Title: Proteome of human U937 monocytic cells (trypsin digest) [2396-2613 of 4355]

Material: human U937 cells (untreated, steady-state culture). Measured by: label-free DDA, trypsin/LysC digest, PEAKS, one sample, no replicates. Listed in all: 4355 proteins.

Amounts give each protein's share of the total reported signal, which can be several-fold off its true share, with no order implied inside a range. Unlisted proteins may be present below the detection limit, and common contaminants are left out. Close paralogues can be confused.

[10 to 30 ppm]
Gene name	Protein id	Protein
AAR2	Q9Y312	Protein AAR2 homolog
AARS2	Q5JTZ9	Alanine--tRNA ligase, mitochondrial
ABI1	Q8IZP0	Abl interactor 1
ABT1	Q9ULW3	Activator of basal transcription 1
ACSS2	Q9NR19	Acetyl-coenzyme A synthetase, cytoplasmic
AGAP3	Q96P47	Arf-GAP with GTPase, ANK repeat and PH domain-containing protein 3
AGK	Q53H12	Acylglycerol kinase, mitochondrial
AKAP1	Q92667	A-kinase anchor protein 1, mitochondrial
AKAP17A	Q02040	A-kinase anchor protein 17A
AKT2	P31751	RAC-beta serine/threonine-protein kinase
ANKRD28	O15084	Serine/threonine-protein phosphatase 6 regulatory ankyrin repeat subunit A
AP1S1	P61966	AP-1 complex subunit sigma-1A
APOBEC3B	Q9UH17	DNA dC->dU-editing enzyme APOBEC-3B
APOO	Q9BUR5	MICOS complex subunit MIC26
APOOL	Q6UXV4	MICOS complex subunit MIC27
ARFGAP3	Q9NP61	ADP-ribosylation factor GTPase-activating protein 3
ARMC6	Q6NXE6	Armadillo repeat-containing protein 6
ATP5PF	P18859	ATP synthase peripheral stalk subunit F6, mitochondrial
BCKDHB	P21953	2-oxoisovalerate dehydrogenase subunit beta, mitochondrial
BSDC1	Q9NW68	BSD domain-containing protein 1
C1orf122	Q6ZSJ8	Uncharacterized protein C1orf122
C2CD5	Q86YS7	C2 domain-containing protein 5
CAMK1	Q14012	Calcium/calmodulin-dependent protein kinase type 1
CCDC93	Q567U6	Coiled-coil domain-containing protein 93
CCZ1	P86791	Vacuolar fusion protein CCZ1 homolog
CD38	P28907	ADP-ribosyl cyclase/cyclic ADP-ribose hydrolase 1
CDCA3	Q99618	Cell division cycle-associated protein 3
CDV3	Q9UKY7	Protein CDV3 homolog
CHCHD1	Q96BP2	Small ribosomal subunit protein mS37
CHURC1	Q8WUH1	Protein Churchill
CIRBP	Q14011	Cold-inducible RNA-binding protein
CISD2	Q8N5K1	CDGSH iron-sulfur domain-containing protein 2
COMMD10	Q9Y6G5	COMM domain-containing protein 10
COPS6	Q7L5N1	COP9 signalosome complex subunit 6
COPS7B	Q9H9Q2	COP9 signalosome complex subunit 7b
CRELD2	Q6UXH1	Protein disulfide isomerase CRELD2
CSTF1	Q05048	Cleavage stimulation factor subunit 1
CTDP1	Q9Y5B0	RNA polymerase II subunit A C-terminal domain phosphatase
CXCR4	P61073	C-X-C chemokine receptor type 4
DCTN3	O75935	Dynactin subunit 3
DDRGK1	Q96HY6	DDRGK domain-containing protein 1
DHX38	Q92620	Pre-mRNA-splicing factor ATP-dependent RNA helicase PRP16
DLGAP5	Q15398	Disks large-associated protein 5
DMAP1	Q9NPF5	DNA methyltransferase 1-associated protein 1
DOP1B	Q9Y3R5	Protein DOP1B
DUSP3	P51452	Dual specificity protein phosphatase 3
DYM	Q7RTS9	Dymeclin
ECSIT	Q9BQ95	Evolutionarily conserved signaling intermediate in Toll pathway, mitochondrial
EIF4G3	O43432	Eukaryotic translation initiation factor 4 gamma 3
ELAC2	Q9BQ52	Zinc phosphodiesterase ELAC protein 2
EPHB4	P54760	Ephrin type-B receptor 4
ERLIN2	O94905	Erlin-2
EXOC1	Q9NV70	Exocyst complex component 1
EXOSC2	Q13868	Exosome complex component RRP4
FADS1	O60427	Acyl-CoA (8-3)-desaturase
FAM32A	Q9Y421	Protein FAM32A
FCGR1A	P12314	High affinity immunoglobulin gamma Fc receptor I
FDXR	P22570	NADPH:adrenodoxin oxidoreductase, mitochondrial
FLII	Q13045	Protein flightless-1 homolog
FN3KRP	Q9HA64	Ketosamine-3-kinase
FNDC3A	Q9Y2H6	Fibronectin type-III domain-containing protein 3A
FTO	Q9C0B1	Alpha-ketoglutarate-dependent dioxygenase FTO
FXN	Q16595	Frataxin, mitochondrial
GABPA	Q06546	GA-binding protein alpha chain
GALE	Q14376	UDP-glucose 4-epimerase
GALNS	P34059	N-acetylgalactosamine-6-sulfatase
GCLC	P48506	Glutamate--cysteine ligase catalytic subunit
GCLM	P48507	Glutamate--cysteine ligase regulatory subunit
GET4	Q7L5D6	Golgi to ER traffic protein 4 homolog
GLS	O94925	Glutaminase kidney isoform, mitochondrial
GOLGA7	Q7Z5G4	Golgin subfamily A member 7
GOLGA8N	F8WBI6	Golgin subfamily A member 8N
GPD1L	Q8N335	Glycerol-3-phosphate dehydrogenase 1-like protein
GRAMD4	Q6IC98	GRAM domain-containing protein 4
GTF2E2	P29084	Transcription initiation factor IIE subunit beta
HDAC3	O15379	Histone deacetylase 3
HDDC2	Q7Z4H3	5'-deoxynucleotidase HDDC2
HMGCLL1	Q8TB92	3-hydroxy-3-methylglutaryl-CoA lyase, cytoplasmic
HNMT	P50135	Histamine N-methyltransferase
HOOK3	Q86VS8	Protein Hook homolog 3
HSDL2	Q6YN16	Hydroxysteroid dehydrogenase-like protein 2
HSPA13	P48723	Heat shock 70 kDa protein 13
IFT25	Q9Y547	Intraflagellar transport protein 25 homolog
IGFBP2	P18065	Insulin-like growth factor-binding protein 2
IKBKB	O14920	Inhibitor of nuclear factor kappa-B kinase subunit beta
IKBKG	Q9Y6K9	NF-kappa-B essential modulator
IMP4	Q96G21	U3 small nucleolar ribonucleoprotein protein IMP4
IRS2	Q9Y4H2	Insulin receptor substrate 2
JPT1	Q9UK76	Jupiter microtubule associated homolog 1
KATNIP	O60303	Katanin-interacting protein
KMT2A	Q03164	Histone-lysine N-methyltransferase 2A
KNL1	Q8NG31	Outer kinetochore KNL1 complex subunit KNL1
KNOP1	Q1ED39	Lysine-rich nucleolar protein 1
KPNA6	O60684	Importin subunit alpha-7
LAMP5	Q9UJQ1	Lysosome-associated membrane glycoprotein 5
LMF2	Q9BU23	Lipase maturation factor 2
LYSMD2	Q8IV50	LysM and putative peptidoglycan-binding domain-containing protein 2
MAD1L1	Q9Y6D9	Mitotic spindle assembly checkpoint protein MAD1
MADD	Q8WXG6	MAP kinase-activating death domain protein
MAGT1	Q9H0U3	Dolichyl-diphosphooligosaccharide--protein glycosyltransferase subunit MAGT1
MAPKAPK2	P49137	MAP kinase-activated protein kinase 2
MEAF6	Q9HAF1	Chromatin modification-related protein MEAF6
MIS18A	Q9NYP9	Protein Mis18-alpha
MON2	Q7Z3U7	Protein MON2 homolog
MPHOSPH8	Q99549	M-phase phosphoprotein 8
MPST	P25325	3-mercaptopyruvate sulfurtransferase
MRE11	P49959	Double-strand break repair protein MRE11
MRPL3	P09001	Large ribosomal subunit protein uL3m
MRPL48	Q96GC5	Large ribosomal subunit protein mL48
MRPL50	Q8N5N7	Large ribosomal subunit protein mL50
MRPL58	Q14197	Large ribosomal subunit protein mL62
MRPS12	O15235	Small ribosomal subunit protein uS12m
MRPS18B	Q9Y676	Small ribosomal subunit protein mS40
NAPG	Q99747	Gamma-soluble NSF attachment protein
NAT1	P18440	Arylamine N-acetyltransferase 1
NCOR2	Q9Y618	Nuclear receptor corepressor 2
NDUFA2	O43678	NADH dehydrogenase [ubiquinone] 1 alpha subcomplex subunit 2
NDUFB3	O43676	NADH dehydrogenase [ubiquinone] 1 beta subcomplex subunit 3
NDUFB5	O43674	NADH dehydrogenase [ubiquinone] 1 beta subcomplex subunit 5, mitochondrial
NDUFS5	O43920	NADH dehydrogenase [ubiquinone] iron-sulfur protein 5
NIPSNAP2	O75323	Protein NipSnap homolog 2
NPAP1	Q9NZP6	Nuclear pore-associated protein 1
NPC1	O15118	NPC intracellular cholesterol transporter 1
NSA2	O95478	Ribosome biogenesis protein NSA2 homolog
NSD2	O96028	Histone-lysine N-methyltransferase NSD2
NSMCE3	Q96MG7	Non-structural maintenance of chromosomes element 3 homolog
NSRP1	Q9H0G5	Nuclear speckle splicing regulatory protein 1
NTMT1	Q9BV86	N-terminal Xaa-Pro-Lys N-methyltransferase 1
NUF2	Q9BZD4	Kinetochore protein Nuf2
NUP160	Q12769	Nuclear pore complex protein Nup160
PAK1IP1	Q9NWT1	p21-activated protein kinase-interacting protein 1
PAPOLA	P51003	Poly(A) polymerase alpha
PARN	O95453	Poly(A)-specific ribonuclease PARN
PDLIM7	Q9NR12	PDZ and LIM domain protein 7
PIH1D1	Q9NWS0	PIH1 domain-containing protein 1
PIK3R4	Q99570	Phosphoinositide 3-kinase regulatory subunit 4
PLD3	Q8IV08	5'-3' exonuclease PLD3
PLEKHA2	Q9HB19	Pleckstrin homology domain-containing family A member 2
PMPCA	Q10713	Mitochondrial-processing peptidase subunit alpha
PODXL	O00592	Podocalyxin
POFUT1	Q9H488	GDP-fucose protein O-fucosyltransferase 1
PPOX	P50336	Protoporphyrinogen oxidase
PPP2R1B	P30154	Serine/threonine-protein phosphatase 2A 65 kDa regulatory subunit A beta isoform
PRPSAP2	O60256	Phosphoribosyl pyrophosphate synthase-associated protein 2
PRR3	P79522	Proline-rich protein 3
PTPN12	Q05209	Tyrosine-protein phosphatase non-receptor type 12
PWP1	Q13610	Periodic tryptophan protein 1 homolog
QRICH1	Q2TAL8	Transcriptional regulator QRICH1
RABEP2	Q9H5N1	Rab GTPase-binding effector protein 2
RABL3	Q5HYI8	Rab-like protein 3
RAP1A	P62834	Ras-related protein Rap-1A
RCN1	Q15293	Reticulocalbin-1
RCOR3	Q9P2K3	REST corepressor 3
RNF169	Q8NCN4	E3 ubiquitin-protein ligase RNF169
RNF185	Q96GF1	E3 ubiquitin-protein ligase RNF185
RNGTT	O60942	mRNA-capping enzyme
RRAGA	Q7L523	Ras-related GTP-binding protein A
RSBN1	Q5VWQ0	Lysine-specific demethylase 9
RSBN1L	Q6PCB5	Lysine-specific demethylase RSBN1L
RTF2	Q9BY42	Replication termination factor 2
S100A10	P60903	Protein S100-A10
SAFB	Q15424	Scaffold attachment factor B1
SAMD1	Q6SPF0	Sterile alpha motif domain-containing protein 1
SAP130	Q9H0E3	Histone deacetylase complex subunit SAP130
SARS2	Q9NP81	Serine--tRNA ligase, mitochondrial
SCAF11	Q99590	Protein SCAF11
SCCPDH	Q8NBX0	Saccharopine dehydrogenase-like oxidoreductase
SCLY	Q96I15	Selenocysteine lyase
SEC24B	O95487	Protein transport protein Sec24B
SENP3	Q9H4L4	Sentrin-specific protease 3
SFSWAP	Q12872	Splicing factor, suppressor of white-apricot homolog
SHKBP1	Q8TBC3	SH3KBP1-binding protein 1
SIGLEC12	Q96PQ1	Sialic acid-binding Ig-like lectin 12
SLC5A6	Q9Y289	Sodium-dependent multivitamin transporter
SOAT1	P35610	Sterol O-acyltransferase 1
SORBS3	O60504	Vinexin
SP3	Q02447	Transcription factor Sp3
SQLE	Q14534	Squalene monooxygenase
SS18	Q15532	Protein SSXT
STX8	Q9UNK0	Syntaxin-8
STXBP3	O00186	Syntaxin-binding protein 3
TFAP4	Q01664	Transcription factor AP-4
TGFBR1	P36897	TGF-beta receptor type-1
THOC3	Q96J01	THO complex subunit 3
TLE5	Q08117	TLE family member 5
TMED3	Q9Y3Q3	Transmembrane emp24 domain-containing protein 3
TMX4	Q9H1E5	Thioredoxin-related transmembrane protein 4
TNFAIP8L2	Q6P589	Tumor necrosis factor alpha-induced protein 8-like protein 2
TNFSF13B	Q9Y275	Tumor necrosis factor ligand superfamily member 13B
TNPO1	Q92973	Transportin-1
TOR2A	Q5JU69	Torsin-2A
TPSAB1	Q15661	Tryptase alpha/beta-1
TPSB2	P20231	Tryptase beta-2
TRA2A	Q13595	Transformer-2 protein homolog alpha
TRAF3IP3	Q9Y228	TRAF3-interacting JNK-activating modulator
TRAPPC4	Q9Y296	Trafficking protein particle complex subunit 4
TRMT10A	Q8TBZ6	tRNA methyltransferase 10 homolog A
TRMT112	Q9UI30	Multifunctional methyltransferase subunit TRM112-like protein
TTK	P33981	Dual specificity protein kinase TTK
TTLL12	Q14166	Tubulin--tyrosine ligase-like protein 12
TUBGCP2	Q9BSJ2	Gamma-tubulin complex component 2
TXNRD2	Q9NNW7	Thioredoxin reductase 2, mitochondrial
TYMP	P19971	Thymidine phosphorylase
UBE2V1	Q13404	Ubiquitin-conjugating enzyme E2 variant 1
UQCC2	Q9BRT2	Ubiquinol-cytochrome c reductase complex assembly factor 2
UQCC6	Q69YU5	Ubiquinol-cytochrome c reductase complex assembly factor 6
USP36	Q9P275	Ubiquitin carboxyl-terminal hydrolase 36
USP48	Q86UV5	Ubiquitin carboxyl-terminal hydrolase 48
VAT1	Q99536	Synaptic vesicle membrane protein VAT-1 homolog
VPS45	Q9NRW7	Vacuolar protein sorting-associated protein 45
WASHC4	Q2M389	WASH complex subunit 4
XRN1	Q8IZH2	5'-3' exoribonuclease 1
YJU2	Q9BW85	Splicing factor YJU2
ZBTB47	Q9UFB7	Zinc finger and BTB domain-containing protein 47
ZC3H7A	Q8IWR0	Zinc finger CCCH domain-containing protein 7A
ZFAND6	Q6FIF0	AN1-type zinc finger protein 6
ZNF629	Q9UEG4	Zinc finger protein 629
ZW10	O43264	Centromere/kinetochore protein zw10 homolog